SAUSA300_2102 – Haloacid dehalogenase-like hydrolase in Staphylococcus aureus [A0A0H2XHN2]

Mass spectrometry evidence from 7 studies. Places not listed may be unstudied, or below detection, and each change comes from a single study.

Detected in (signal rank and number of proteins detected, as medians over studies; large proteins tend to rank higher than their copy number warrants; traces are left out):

cultured cells; no. 510 of 1400 (7 studies, 420 to 780)

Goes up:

Staphylococcus aureus USA300 JE2 transposon mutants grown overnight in Todd Hewitt broth | Stk1 (pknB) disruption vs control sdrE disruption | 1.9-fold (n=4)
Staphylococcus aureus USA300 Lac (JE2) cells | 6 µM L15 (5 h) vs DMSO | 2-fold (n=4)

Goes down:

Staphylococcus aureus USA300 JE2 cultures in BHI broth | cefazolin (16 µg/mL) vs untreated | 1.6-fold (n=3)
Staphylococcus aureus JE2 (MRSA) cultures grown on agar | growth in milk vs growth on BHI | 8.2-fold (n=5)
Staphylococcus aureus JE2 (MRSA) cultures grown on agar | growth in milk vs growth on bovine serum | 9.8-fold (n=5)